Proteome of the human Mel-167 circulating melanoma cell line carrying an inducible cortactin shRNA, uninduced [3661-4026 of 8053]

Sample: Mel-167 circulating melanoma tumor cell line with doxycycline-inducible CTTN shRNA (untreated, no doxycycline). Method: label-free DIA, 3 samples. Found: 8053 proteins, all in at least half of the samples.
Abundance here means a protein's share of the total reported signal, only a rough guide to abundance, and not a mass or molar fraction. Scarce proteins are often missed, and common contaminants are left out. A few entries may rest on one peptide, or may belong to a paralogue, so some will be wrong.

3661. MTPN, Myotrophin [P58546]	33 ppm
3662. MTA3, Metastasis-associated protein MTA3 [Q9BTC8]	33 ppm
3663. MYCBP, c-Myc-binding protein [Q99417]	33 ppm
3664. NDUFB8, NADH dehydrogenase [ubiquinone] 1 beta subcomplex subunit 8, mitochondrial [O95169]	33 ppm
3665. CXorf38, Uncharacterized protein CXorf38 [Q8TB03]	33 ppm
3666. NT5C2, Cytosolic purine 5'-nucleotidase [P49902]	33 ppm
3667. ANAPC1, Anaphase-promoting complex subunit 1 [Q9H1A4]	33 ppm
3668. TMA16, Translation machinery-associated protein 16 [Q96EY4]	33 ppm
3669. DHX40, Probable ATP-dependent RNA helicase DHX40 [Q8IX18]	33 ppm
3670. TOM1L1, TOM1-like protein 1 [O75674]	33 ppm
3671. KDM6A, Lysine-specific demethylase 6A [O15550]	33 ppm
3672. CXXC1, CXXC-type zinc finger protein 1 [Q9P0U4]	33 ppm
3673. LRRC58, Leucine-rich repeat-containing protein 58 [Q96CX6]	33 ppm
3674. DOCK6/DOCK7, Dedicator of cytokinesis protein 6 [Q96HP0]	33 ppm
3675. RPS5, Small ribosomal subunit protein uS7 [P46782]	33 ppm
3676. TOX4, TOX high mobility group box family member 4 [O94842]	33 ppm
3677. WASHC4, WASH complex subunit 4 [Q2M389]	33 ppm
3678. RREB1, Ras-responsive element-binding protein 1 [Q92766]	33 ppm
3679. ZYX, Zyxin [Q15942]	33 ppm
3680. POU2F1, POU domain, class 2, transcription factor 1 [P14859]	33 ppm
3681. MCM3AP, Germinal-center associated nuclear protein [O60318]	33 ppm
3682. RBBP6, E3 ubiquitin-protein ligase RBBP6 [Q7Z6E9]	33 ppm
3683. TRIOBP, TRIO and F-actin-binding protein [Q9H2D6]	33 ppm
3684. MED15, Mediator of RNA polymerase II transcription subunit 15 [Q96RN5]	33 ppm
3685. FOXRED1, FAD-dependent oxidoreductase domain-containing protein 1 [Q96CU9]	33 ppm
3686. SMG7, Nonsense-mediated mRNA decay factor SMG7 [Q92540]	33 ppm
3687. RDH14, Retinol dehydrogenase 14 [Q9HBH5]	33 ppm
3688. PKP4, Plakophilin-4 [Q99569]	33 ppm
3689. ZCCHC17, Zinc finger CCHC domain-containing protein 17 [Q9NP64]	33 ppm
3690. MRPS24, Small ribosomal subunit protein uS3m [Q96EL2]	33 ppm
3691. PAXX, Protein PAXX [Q9BUH6]	33 ppm
3692. NUDT12, NAD-capped RNA hydrolase NUDT12 [Q9BQG2]	33 ppm
3693. HEXIM2, Protein HEXIM2 [Q96MH2]	33 ppm
3694. CDKAL1, Threonylcarbamoyladenosine tRNA methylthiotransferase [Q5VV42]	33 ppm
3695. VPS33A, Vacuolar protein sorting-associated protein 33A [Q96AX1]	33 ppm
3696. OTULIN, Ubiquitin thioesterase otulin [Q96BN8]	33 ppm
3697. FCSK, L-fucose kinase [Q8N0W3]	33 ppm
3698. HEXIM1, Protein HEXIM1 [O94992]	33 ppm
3699. FMNL2, Formin-like protein 2 [Q96PY5]	33 ppm
3700. GHDC, GH3 domain-containing protein [Q8N2G8]	33 ppm
3701. TCF25, Ribosome quality control complex subunit TCF25 [Q9BQ70]	33 ppm
3702. AVL9, Late secretory pathway protein AVL9 homolog [Q8NBF6]	33 ppm
3703. ST7, Suppressor of tumorigenicity 7 protein [Q9NRC1]	33 ppm
3704. RFX5, DNA-binding protein RFX5 [P48382]	33 ppm
3705. JADE3, Protein Jade-3 [Q92613]	33 ppm
3706. NUTF2, Nuclear transport factor 2 [P61970]	33 ppm
3707. CCDC91, Coiled-coil domain-containing protein 91 [Q7Z6B0]	33 ppm
3708. TTI1, TELO2-interacting protein 1 homolog [O43156]	33 ppm
3709. LAMTOR2, Ragulator complex protein LAMTOR2 [Q9Y2Q5]	33 ppm
3710. UXT, Protein UXT [Q9UBK9]	33 ppm
3711. RPL37A, Large ribosomal subunit protein eL43 [P61513]	33 ppm
3712. AKAP17A, A-kinase anchor protein 17A [Q02040]	33 ppm
3713. ASL, Argininosuccinate lyase [P04424]	33 ppm
3714. ALAS1, 5-aminolevulinate synthase, non-specific, mitochondrial [P13196]	33 ppm
3715. GINS4, DNA replication complex GINS protein SLD5 [Q9BRT9]	33 ppm
3716. DIP2A, Disco-interacting protein 2 homolog A [Q14689]	33 ppm
3717. NDEL1/NDE1, Nuclear distribution protein nudE-like 1 [Q9GZM8]	33 ppm
3718. YIF1A, Protein YIF1A [O95070]	33 ppm
3719. DHX57, Putative ATP-dependent RNA helicase DHX57 [Q6P158]	33 ppm
3720. PLEKHA5, Pleckstrin homology domain-containing family A member 5 [Q9HAU0]	33 ppm
3721. DYNLT1, Dynein light chain Tctex-type 1 [P63172]	33 ppm
3722. GCC1, GRIP and coiled-coil domain-containing protein 1 [Q96CN9]	33 ppm
3723. E2F4, Transcription factor E2F4 [Q16254]	33 ppm
3724. DAXX, Death domain-associated protein 6 [Q9UER7]	33 ppm
3725. SEC11C, Signal peptidase complex catalytic subunit SEC11C [Q9BY50]	33 ppm
3726. FBXO9, F-box only protein 9 [Q9UK97]	33 ppm
3727. MICAL3, [F-actin]-monooxygenase MICAL3 [Q7RTP6]	32 ppm
3728. WDR81, WD repeat-containing protein 81 [Q562E7]	32 ppm
3729. CHCHD6, MICOS complex subunit MIC25 [Q9BRQ6]	32 ppm
3730. REPIN1, DNA-binding protein REPIN1 [Q9BWE0]	32 ppm
3731. ASCC2, Activating signal cointegrator 1 complex subunit 2 [Q9H1I8]	32 ppm
3732. WDR13, WD repeat-containing protein 13 [Q9H1Z4]	32 ppm
3733. ATXN2, Ataxin-2 [Q99700]	32 ppm
3734. ATP2B4, Plasma membrane calcium-transporting ATPase 4 [P23634]	32 ppm
3735. GTPBP10, GTP-binding protein 10 [A4D1E9]	32 ppm
3736. RIN1, Ras and Rab interactor 1 [Q13671]	32 ppm
3737. PDK3, [Pyruvate dehydrogenase (acetyl-transferring)] kinase isozyme 3, mitochondrial [Q15120]	32 ppm
3738. LYRM7, Complex III assembly factor LYRM7 [Q5U5X0]	32 ppm
3739. NEMF, Ribosome quality control complex subunit NEMF [O60524]	32 ppm
3740. GIPC1/GIPC3, PDZ domain-containing protein GIPC1 [O14908]	32 ppm
3741. GPSM1, G-protein-signaling modulator 1 [Q86YR5]	32 ppm
3742. GTF3C2, General transcription factor 3C polypeptide 2 [Q8WUA4]	32 ppm
3743. ITSN2, Intersectin-2 [Q9NZM3]	32 ppm
3744. PDE4DIP, Myomegalin [Q5VU43]	32 ppm
3745. RBM15, RNA-binding protein 15 [Q96T37]	32 ppm
3746. NPAT, Protein NPAT [Q14207]	32 ppm
3747. PLD3, 5'-3' exonuclease PLD3 [Q8IV08]	32 ppm
3748. TRAPPC11, Trafficking protein particle complex subunit 11 [Q7Z392]	32 ppm
3749. NCOA2, Nuclear receptor coactivator 2 [Q15596]	32 ppm
3750. PIGU, GPI-anchor transamidase component PIGU [Q9H490]	32 ppm
3751. IGF1R, Insulin-like growth factor 1 receptor [P08069]	32 ppm
3752. TRIM65, E3 ubiquitin-protein ligase TRIM65 [Q6PJ69]	32 ppm
3753. TIMM10, Mitochondrial import inner membrane translocase subunit Tim10 [P62072]	32 ppm
3754. ELP6, Elongator complex protein 6 [Q0PNE2]	32 ppm
3755. DPAGT1, UDP-N-acetylglucosamine--dolichyl-phosphate N-acetylglucosaminephosphotransferase [Q9H3H5]	32 ppm
3756. CDK4, Cyclin-dependent kinase 4 [P11802]	32 ppm
3757. FOCAD, Focadhesin [Q5VW36]	32 ppm
3758. TERF2IP, Telomeric repeat-binding factor 2-interacting protein 1 [Q9NYB0]	32 ppm
3759. COG1, Conserved oligomeric Golgi complex subunit 1 [Q8WTW3]	32 ppm
3760. MID1, E3 ubiquitin-protein ligase Midline-1 [O15344]	32 ppm
3761. SEC62, Translocation protein SEC62 [Q99442]	32 ppm
3762. GTF3C5, General transcription factor 3C polypeptide 5 [Q9Y5Q8]	32 ppm
3763. KIDINS220, Kinase D-interacting substrate of 220 kDa [Q9ULH0]	32 ppm
3764. DLGAP4, Disks large-associated protein 4 [Q9Y2H0]	32 ppm
3765. KLHDC8B, Kelch domain-containing protein 8B [Q8IXV7]	32 ppm
3766. RAB35, Ras-related protein Rab-35 [Q15286]	32 ppm
3767. MYADM, Myeloid-associated differentiation marker [Q96S97]	32 ppm
3768. PMEL, Melanocyte protein PMEL [P40967]	32 ppm
3769. TMEM11, Transmembrane protein 11, mitochondrial [P17152]	32 ppm
3770. PRKD2, Serine/threonine-protein kinase D2 [Q9BZL6]	32 ppm
3771. METTL2B, tRNA N(3)-cytidine methyltransferase METTL2B [Q6P1Q9]	32 ppm
3772. NIFK, MKI67 FHA domain-interacting nucleolar phosphoprotein [Q9BYG3]	32 ppm
3773. MRPL20, Large ribosomal subunit protein bL20m [Q9BYC9]	32 ppm
3774. RSRC1, Serine/Arginine-related protein 53 [Q96IZ7]	32 ppm
3775. MRPL16, Large ribosomal subunit protein uL16m [Q9NX20]	32 ppm
3776. FBXL18, F-box/LRR-repeat protein 18 [Q96ME1]	32 ppm
3777. IRGQ, Immunity-related GTPase family Q protein [Q8WZA9]	32 ppm
3778. TRMT2B, tRNA (uracil-5-)-methyltransferase homolog B [Q96GJ1]	32 ppm
3779. VPS11, Vacuolar protein sorting-associated protein 11 homolog [Q9H270]	32 ppm
3780. COQ8A, Atypical kinase COQ8A, mitochondrial [Q8NI60]	32 ppm
3781. KDM3A, Lysine-specific demethylase 3A [Q9Y4C1]	32 ppm
3782. SHISA2, Protein shisa-2 homolog [Q6UWI4]	32 ppm
3783. SEL1L, Protein sel-1 homolog 1 [Q9UBV2]	32 ppm
3784. SCAF11, Protein SCAF11 [Q99590]	32 ppm
3785. MYD88, Myeloid differentiation primary response protein MyD88 [Q99836]	32 ppm
3786. PMVK, Phosphomevalonate kinase [Q15126]	32 ppm
3787. SVIL, Supervillin [O95425]	32 ppm
3788. PDCL, Phosducin-like protein [Q13371]	32 ppm
3789. AMFR, E3 ubiquitin-protein ligase AMFR [Q9UKV5]	32 ppm
3790. CADM4, Cell adhesion molecule 4 [Q8NFZ8]	32 ppm
3791. WDR75, WD repeat-containing protein 75 [Q8IWA0]	31 ppm
3792. SORBS3, Vinexin [O60504]	31 ppm
3793. MRPL54, Large ribosomal subunit protein mL54 [Q6P161]	31 ppm
3794. NCAPH2, Condensin-2 complex subunit H2 [Q6IBW4]	31 ppm
3795. OSTM1, Osteopetrosis-associated transmembrane protein 1 [Q86WC4]	31 ppm
3796. SLC38A1, Sodium-coupled neutral amino acid symporter 1 [Q9H2H9]	31 ppm
3797. DNAJC1, DnaJ homolog subfamily C member 1 [Q96KC8]	31 ppm
3798. BRD2, Bromodomain-containing protein 2 [P25440]	31 ppm
3799. PIK3R4, Phosphoinositide 3-kinase regulatory subunit 4 [Q99570]	31 ppm
3800. YTHDF3, YTH domain-containing family protein 3 [Q7Z739]	31 ppm
3801. FGFR1OP2, FGFR1 oncogene partner 2 [Q9NVK5]	31 ppm
3802. LRBA, Lipopolysaccharide-responsive and beige-like anchor protein [P50851]	31 ppm
3803. GOLPH3, Golgi phosphoprotein 3 [Q9H4A6]	31 ppm
3804. ATP6V1F, V-type proton ATPase subunit F [Q16864]	31 ppm
3805. BCKDHA, 2-oxoisovalerate dehydrogenase subunit alpha, mitochondrial [P12694]	31 ppm
3806. TMEM50A, Transmembrane protein 50A [O95807]	31 ppm
3807. RIPOR1, Rho family-interacting cell polarization regulator 1 [Q6ZS17]	31 ppm
3808. ATG7, Ubiquitin-like modifier-activating enzyme ATG7 [O95352]	31 ppm
3809. TRIM36, E3 ubiquitin-protein ligase TRIM36 [Q9NQ86]	31 ppm
3810. ITGB5, Integrin beta-5 [P18084]	31 ppm
3811. KIAA1586, E3 SUMO-protein ligase KIAA1586 [Q9HCI6]	31 ppm
3812. EXOC1, Exocyst complex component 1 [Q9NV70]	31 ppm
3813. FASTKD2, FAST kinase domain-containing protein 2, mitochondrial [Q9NYY8]	31 ppm
3814. ATG5, Autophagy protein 5 [Q9H1Y0]	31 ppm
3815. MTA1, Metastasis-associated protein MTA1 [Q13330]	31 ppm
3816. SRCAP, Helicase SRCAP [Q6ZRS2]	31 ppm
3817. ERI1, 3'-5' exoribonuclease 1 [Q8IV48]	31 ppm
3818. URB2, Unhealthy ribosome biogenesis protein 2 homolog [Q14146]	31 ppm
3819. POLR3G, DNA-directed RNA polymerase III subunit RPC7 [O15318]	31 ppm
3820. NHSL3, NHS-like protein 3 [Q9P206]	31 ppm
3821. BCAS2, Pre-mRNA-splicing factor SPF27 [O75934]	31 ppm
3822. RBMX2, RNA-binding motif protein, X-linked 2 [Q9Y388]	31 ppm
3823. TRA2A, Transformer-2 protein homolog alpha [Q13595]	31 ppm
3824. FBXL6, F-box/LRR-repeat protein 6 [Q8N531]	31 ppm
3825. SH3GLB1, Endophilin-B1 [Q9Y371]	31 ppm
3826. ACTBL2, Beta-actin-like protein 2 [Q562R1]	31 ppm
3827. ITGA6, Integrin alpha-6 [P23229]	31 ppm
3828. TMEM209, Transmembrane protein 209 [Q96SK2]	31 ppm
3829. AGPAT5, 1-acyl-sn-glycerol-3-phosphate acyltransferase epsilon [Q9NUQ2]	31 ppm
3830. PRKRA, Interferon-inducible double-stranded RNA-dependent protein kinase activator A [O75569]	31 ppm
3831. UBAC2, Ubiquitin-associated domain-containing protein 2 [Q8NBM4]	31 ppm
3832. POLR3D, DNA-directed RNA polymerase III subunit RPC4 [P05423]	31 ppm
3833. CROCC, Rootletin [Q5TZA2]	31 ppm
3834. TRIM47, E3 ubiquitin-protein ligase TRIM47 [Q96LD4]	31 ppm
3835. POLG, DNA polymerase subunit gamma-1 [P54098]	31 ppm
3836. RAF1/BRAF, RAF proto-oncogene serine/threonine-protein kinase [P04049]	31 ppm
3837. YTHDF1, YTH domain-containing family protein 1 [Q9BYJ9]	31 ppm
3838. ZNF346, Zinc finger protein 346 [Q9UL40]	31 ppm
3839. PTCD1, Pentatricopeptide repeat-containing protein 1, mitochondrial [O75127]	31 ppm
3840. CDK12, Cyclin-dependent kinase 12 [Q9NYV4]	31 ppm
3841. MED18, Mediator of RNA polymerase II transcription subunit 18 [Q9BUE0]	31 ppm
3842. MAPK14, Mitogen-activated protein kinase 14 [Q16539]	31 ppm
3843. RNF168, E3 ubiquitin-protein ligase RNF168 [Q8IYW5]	31 ppm
3844. YIPF5, Protein YIPF5 [Q969M3]	31 ppm
3845. SDHD, Succinate dehydrogenase [ubiquinone] cytochrome b small subunit, mitochondrial [O14521]	31 ppm
3846. NCAPD3, Condensin-2 complex subunit D3 [P42695]	31 ppm
3847. TFDP1, Transcription factor Dp-1 [Q14186]	31 ppm
3848. PRUNE1, Exopolyphosphatase PRUNE1 [Q86TP1]	31 ppm
3849. SFT2D2, Vesicle transport protein SFT2B [O95562]	31 ppm
3850. RBM19, Probable RNA-binding protein 19 [Q9Y4C8]	31 ppm
3851. KIF14, Kinesin-like protein KIF14 [Q15058]	31 ppm
3852. GMPR2, GMP reductase 2 [Q9P2T1]	31 ppm
3853. ATAD2, ATPase family AAA domain-containing protein 2 [Q6PL18]	31 ppm
3854. PTPRG, Receptor-type tyrosine-protein phosphatase gamma [P23470]	31 ppm
3855. THG1L, Probable tRNA(His) guanylyltransferase [Q9NWX6]	31 ppm
3856. VMP1, Vacuole membrane protein 1 [Q96GC9]	31 ppm
3857. TRIM5, Tripartite motif-containing protein 5 [Q9C035]	31 ppm
3858. DDX51, ATP-dependent RNA helicase DDX51 [Q8N8A6]	31 ppm
3859. AGO1, Protein argonaute-1 [Q9UL18]	31 ppm
3860. ARB2A, Cotranscriptional regulator ARB2A [Q8WUF8]	31 ppm
3861. SNCA, Alpha-synuclein [P37840]	31 ppm
3862. PUDP, Pseudouridine-5'-phosphatase [Q08623]	31 ppm
3863. BCKDHB, 2-oxoisovalerate dehydrogenase subunit beta, mitochondrial [P21953]	31 ppm
3864. ERCC6L, DNA excision repair protein ERCC-6-like [Q2NKX8]	31 ppm
3865. CD36, Platelet glycoprotein 4 [P16671]	31 ppm
3866. GFER, FAD-linked sulfhydryl oxidase ALR [P55789]	31 ppm
3867. SLC12A4, Solute carrier family 12 member 4 [Q9UP95]	30 ppm
3868. STARD4, StAR-related lipid transfer protein 4 [Q96DR4]	30 ppm
3869. MBNL2, Muscleblind-like protein 2 [Q5VZF2]	30 ppm
3870. EHMT1, Histone-lysine N-methyltransferase EHMT1 [Q9H9B1]	30 ppm
3871. GMPPA, Mannose-1-phosphate guanylyltransferase regulatory subunit alpha [Q96IJ6]	30 ppm
3872. THUMPD1, THUMP domain-containing protein 1 [Q9NXG2]	30 ppm
3873. USP20, Ubiquitin carboxyl-terminal hydrolase 20 [Q9Y2K6]	30 ppm
3874. DECR2, Peroxisomal 2,4-dienoyl-CoA reductase [(3E)-enoyl-CoA-producing] [Q9NUI1]	30 ppm
3875. STX5, Syntaxin-5 [Q13190]	30 ppm
3876. PRIM2, DNA primase large subunit [P49643]	30 ppm
3877. PCIF1, mRNA (2'-O-methyladenosine-N(6)-)-methyltransferase [Q9H4Z3]	30 ppm
3878. EIF4E2, Eukaryotic translation initiation factor 4E type 2 [O60573]	30 ppm
3879. ACTR5, Actin-related protein 5 [Q9H9F9]	30 ppm
3880. PDSS2, All trans-polyprenyl-diphosphate synthase PDSS2 [Q86YH6]	30 ppm
3881. DRAP1, Dr1-associated corepressor [Q14919]	30 ppm
3882. PPP2CA, Serine/threonine-protein phosphatase 2A catalytic subunit alpha isoform [P67775]	30 ppm
3883. NDRG2, Protein NDRG2 [Q9UN36]	30 ppm
3884. SIPA1, Signal-induced proliferation-associated protein 1 [Q96FS4]	30 ppm
3885. XPC, DNA repair protein complementing XP-C cells [Q01831]	30 ppm
3886. PDE4D, 3',5'-cyclic-AMP phosphodiesterase 4D [Q08499]	30 ppm
3887. SNAP47, Synaptosomal-associated protein 47 [Q5SQN1]	30 ppm
3888. NVL, Nuclear valosin-containing protein-like [O15381]	30 ppm
3889. TCEAL4, Transcription elongation factor A protein-like 4 [Q96EI5]	30 ppm
3890. SETD3, Actin-histidine N-methyltransferase [Q86TU7]	30 ppm
3891. ITPKA/ITPKB, Inositol-trisphosphate 3-kinase A [P23677]	30 ppm
3892. RAPH1, Ras-associated and pleckstrin homology domains-containing protein 1 [Q70E73]	30 ppm
3893. NBN, Nibrin [O60934]	30 ppm
3894. USP25, Ubiquitin carboxyl-terminal hydrolase 25 [Q9UHP3]	30 ppm
3895. MSH3, DNA mismatch repair protein Msh3 [P20585]	30 ppm
3896. DPY30, Protein dpy-30 homolog [Q9C005]	30 ppm
3897. SMAD5, Mothers against decapentaplegic homolog 5 [Q99717]	30 ppm
3898. TACO1, Translational activator of cytochrome c oxidase 1 [Q9BSH4]	30 ppm
3899. CWF19L1, CWF19-like protein 1 [Q69YN2]	30 ppm
3900. IRAK4, Interleukin-1 receptor-associated kinase 4 [Q9NWZ3]	30 ppm
3901. SRSF6, Serine/arginine-rich splicing factor 6 [Q13247]	30 ppm
3902. NCBP2AS2, Protein NCBP2AS2 [Q69YL0]	30 ppm
3903. MAPRE3, Microtubule-associated protein RP/EB family member 3 [Q9UPY8]	30 ppm
3904. PUM2, Pumilio homolog 2 [Q8TB72]	30 ppm
3905. SV2A, Synaptic vesicle glycoprotein 2A [Q7L0J3]	30 ppm
3906. KIAA0930, Uncharacterized protein KIAA0930 [Q6ICG6]	30 ppm
3907. KATNA1/KATNAL1, Katanin p60 ATPase-containing subunit A1 [O75449]	30 ppm
3908. NOL8, Nucleolar protein 8 [Q76FK4]	30 ppm
3909. SRRM1, Serine/arginine repetitive matrix protein 1 [Q8IYB3]	30 ppm
3910. UBR2, E3 ubiquitin-protein ligase UBR2 [Q8IWV8]	30 ppm
3911. URGCP, Up-regulator of cell proliferation [Q8TCY9]	30 ppm
3912. DCUN1D5, DCN1-like protein 5 [Q9BTE7]	30 ppm
3913. SNX12, Sorting nexin-12 [Q9UMY4]	30 ppm
3914. STAM2, Signal transducing adapter molecule 2 [O75886]	30 ppm
3915. IFT25, Intraflagellar transport protein 25 homolog [Q9Y547]	30 ppm
3916. CNOT2, CCR4-NOT transcription complex subunit 2 [Q9NZN8]	30 ppm
3917. RAB22A, Ras-related protein Rab-22A [Q9UL26]	30 ppm
3918. SNUPN, Snurportin-1 [O95149]	30 ppm
3919. RHOT1, Mitochondrial Rho GTPase 1 [Q8IXI2]	30 ppm
3920. POLE4, DNA polymerase epsilon subunit 4 [Q9NR33]	30 ppm
3921. NSMCE4A, Non-structural maintenance of chromosomes element 4 homolog A [Q9NXX6]	30 ppm
3922. NCKIPSD, NCK-interacting protein with SH3 domain [Q9NZQ3]	30 ppm
3923. INTS14, Integrator complex subunit 14 [Q96SY0]	30 ppm
3924. SPRED1, Sprouty-related, EVH1 domain-containing protein 1 [Q7Z699]	30 ppm
3925. SDE2, Splicing regulator SDE2 [Q6IQ49]	30 ppm
3926. MED17, Mediator of RNA polymerase II transcription subunit 17 [Q9NVC6]	30 ppm
3927. UVRAG, UV radiation resistance-associated gene protein [Q9P2Y5]	30 ppm
3928. FAM193A, Protein FAM193A [P78312]	30 ppm
3929. SERPINB1, Leukocyte elastase inhibitor [P30740]	30 ppm
3930. COX15, Heme A synthase COX15 [Q7KZN9]	30 ppm
3931. CSNK1D/CSNK1E, Casein kinase I isoform delta [P48730]	30 ppm
3932. MAZ, Myc-associated zinc finger protein [P56270]	30 ppm
3933. ITSN1, Intersectin-1 [Q15811]	30 ppm
3934. SPRY4, Protein sprouty homolog 4 [Q9C004]	30 ppm
3935. PIP4K2C, Phosphatidylinositol 5-phosphate 4-kinase type-2 gamma [Q8TBX8]	29 ppm
3936. TRIM27, Zinc finger protein RFP [P14373]	29 ppm
3937. GLE1, mRNA export factor GLE1 [Q53GS7]	29 ppm
3938. ADGRE5, Adhesion G protein-coupled receptor E5 [P48960]	29 ppm
3939. GUF1, Translation factor GUF1, mitochondrial [Q8N442]	29 ppm
3940. CA14, Carbonic anhydrase 14 [Q9ULX7]	29 ppm
3941. CYBRD1, Plasma membrane ascorbate-dependent reductase CYBRD1 [Q53TN4]	29 ppm
3942. STAT6, Signal transducer and activator of transcription 6 [P42226]	29 ppm
3943. TRMT6, tRNA (adenine(58)-N(1))-methyltransferase non-catalytic subunit TRM6 [Q9UJA5]	29 ppm
3944. SLC27A4, Long-chain fatty acid transport protein 4 [Q6P1M0]	29 ppm
3945. TFAP2C, Transcription factor AP-2 gamma [Q92754]	29 ppm
3946. MIOS, GATOR2 complex protein MIOS [Q9NXC5]	29 ppm
3947. RAB8B, Ras-related protein Rab-8B [Q92930]	29 ppm
3948. HEATR3, HEAT repeat-containing protein 3 [Q7Z4Q2]	29 ppm
3949. ZNF800, Zinc finger protein 800 [Q2TB10]	29 ppm
3950. DDX10, Probable ATP-dependent RNA helicase DDX10 [Q13206]	29 ppm
3951. STYX, Serine/threonine/tyrosine-interacting protein [Q8WUJ0]	29 ppm
3952. PIBF1, Progesterone-induced-blocking factor 1 [Q8WXW3]	29 ppm
3953. RFX3, Transcription factor RFX3 [P48380]	29 ppm
3954. MNAT1, CDK-activating kinase assembly factor MAT1 [P51948]	29 ppm
3955. DBR1, Lariat debranching enzyme [Q9UK59]	29 ppm
3956. ZWILCH, Protein zwilch homolog [Q9H900]	29 ppm
3957. PRPF31, U4/U6 small nuclear ribonucleoprotein Prp31 [Q8WWY3]	29 ppm
3958. NR2C2, Nuclear receptor subfamily 2 group C member 2 [P49116]	29 ppm
3959. RBM33, RNA-binding protein 33 [Q96EV2]	29 ppm
3960. KATNAL1, Katanin p60 ATPase-containing subunit A-like 1 [Q9BW62]	29 ppm
3961. POLE, DNA polymerase epsilon catalytic subunit A [Q07864]	29 ppm
3962. ZC3H18, Zinc finger CCCH domain-containing protein 18 [Q86VM9]	29 ppm
3963. COQ8B, Atypical kinase COQ8B, mitochondrial [Q96D53]	29 ppm
3964. AP1G2, AP-1 complex subunit gamma-like 2 [O75843]	29 ppm
3965. ITPKB, Inositol-trisphosphate 3-kinase B [P27987]	29 ppm
3966. TDP2, Tyrosyl-DNA phosphodiesterase 2 [O95551]	29 ppm
3967. TOPBP1, DNA topoisomerase 2-binding protein 1 [Q92547]	29 ppm
3968. ATP6AP1, V-type proton ATPase subunit S1 [Q15904]	29 ppm
3969. TTF2, Transcription termination factor 2 [Q9UNY4]	29 ppm
3970. TRIM24, Transcription intermediary factor 1-alpha [O15164]	29 ppm
3971. AVEN, Cell death regulator Aven [Q9NQS1]	29 ppm
3972. BACE2, Beta-secretase 2 [Q9Y5Z0]	29 ppm
3973. SNX18, Sorting nexin-18 [Q96RF0]	29 ppm
3974. RAB43, Ras-related protein Rab-43 [Q86YS6]	29 ppm
3975. COX16, Cytochrome c oxidase assembly protein COX16 homolog, mitochondrial [Q9P0S2]	29 ppm
3976. HPS3, BLOC-2 complex member HPS3 [Q969F9]	29 ppm
3977. SPEN, Msx2-interacting protein [Q96T58]	29 ppm
3978. BORCS5, BLOC-1-related complex subunit 5 [Q969J3]	29 ppm
3979. SMARCAD1, SWI/SNF-related matrix-associated actin-dependent regulator of chromatin subfamily A containing DEAD/H box 1 [Q9H4L7]	29 ppm
3980. SMPD1, Sphingomyelin phosphodiesterase [P17405]	29 ppm
3981. GAS7, Growth arrest-specific protein 7 [O60861]	29 ppm
3982. HEMK2, Methyltransferase HEMK2 [Q9Y5N5]	29 ppm
3983. MRPL15, Large ribosomal subunit protein uL15m [Q9P015]	29 ppm
3984. PBX2, Pre-B-cell leukemia transcription factor 2 [P40425]	29 ppm
3985. OSTF1, Osteoclast-stimulating factor 1 [Q92882]	29 ppm
3986. ANKRD13A, Ankyrin repeat domain-containing protein 13A [Q8IZ07]	29 ppm
3987. SRBD1, S1 RNA-binding domain-containing protein 1 [Q8N5C6]	29 ppm
3988. SEC22A, Vesicle-trafficking protein SEC22a [Q96IW7]	29 ppm
3989. TMT1A, Thiol S-methyltransferase TMT1A [Q9H8H3]	29 ppm
3990. AFG1L, AFG1-like ATPase [Q8WV93]	29 ppm
3991. KYAT1, Kynurenine--oxoglutarate transaminase 1 [Q16773]	29 ppm
3992. AKT2, RAC-beta serine/threonine-protein kinase [P31751]	29 ppm
3993. NMD3, 60S ribosomal export protein NMD3 [Q96D46]	29 ppm
3994. STX12, Syntaxin-12 [Q86Y82]	29 ppm
3995. TRAPPC6A, Trafficking protein particle complex subunit 6A [O75865]	29 ppm
3996. NDUFB4, NADH dehydrogenase [ubiquinone] 1 beta subcomplex subunit 4 [O95168]	29 ppm
3997. MORF4L1, Mortality factor 4-like protein 1 [Q9UBU8]	29 ppm
3998. STRN3, Striatin-3 [Q13033]	29 ppm
3999. GABARAPL2, Gamma-aminobutyric acid receptor-associated protein-like 2 [P60520]	29 ppm
4000. PPTC7, Protein phosphatase PTC7 homolog [Q8NI37]	28 ppm
4001. NDE1, Nuclear distribution protein nudE homolog 1 [Q9NXR1]	28 ppm
4002. NAV1, Neuron navigator 1 [Q8NEY1]	28 ppm
4003. SYNGR1, Synaptogyrin-1 [O43759]	28 ppm
4004. ANGEL2, Protein angel homolog 2 [Q5VTE6]	28 ppm
4005. WDR45, WD repeat domain phosphoinositide-interacting protein 4 [Q9Y484]	28 ppm
4006. DDX31, ATP-dependent DNA helicase DDX31 [Q9H8H2]	28 ppm
4007. TPRKB, EKC/KEOPS complex subunit TPRKB [Q9Y3C4]	28 ppm
4008. RABGAP1L, Rab GTPase-activating protein 1-like [Q5R372]	28 ppm
4009. HERC1, Probable E3 ubiquitin-protein ligase HERC1 [Q15751]	28 ppm
4010. HTATSF1, 17S U2 SnRNP complex component HTATSF1 [O43719]	28 ppm
4011. SLC18B1, MFS-type transporter SLC18B1 [Q6NT16]	28 ppm
4012. FAM120C, Constitutive coactivator of PPAR-gamma-like protein 2 [Q9NX05]	28 ppm
4013. STX8, Syntaxin-8 [Q9UNK0]	28 ppm
4014. IKBKB, Inhibitor of nuclear factor kappa-B kinase subunit beta [O14920]	28 ppm
4015. NUDT19, Acyl-coenzyme A diphosphatase NUDT19 [A8MXV4]	28 ppm
4016. LDAH, Lipid droplet-associated hydrolase [Q9H6V9]	28 ppm
4017. EHD3, EH domain-containing protein 3 [Q9NZN3]	28 ppm
4018. PINX1, PIN2/TERF1-interacting telomerase inhibitor 1 [Q96BK5]	28 ppm
4019. IFT22, Intraflagellar transport protein 22 homolog [Q9H7X7]	28 ppm
4020. AGT, Angiotensinogen [P01019]	28 ppm
4021. SUMO1P1/SUMO1, Small ubiquitin-related modifier 5 [G2XKQ0]	28 ppm
4022. TIMP1, Metalloproteinase inhibitor 1 [P01033]	28 ppm
4023. WAC, WW domain-containing adapter protein with coiled-coil [Q9BTA9]	28 ppm
4024. TOR2A, Torsin-2A [Q5JU69]	28 ppm
4025. MAP2K2, Dual specificity mitogen-activated protein kinase kinase 2 [P36507]	28 ppm
4026. DTX3L, E3 ubiquitin-protein ligase DTX3L [Q8TDB6]	28 ppm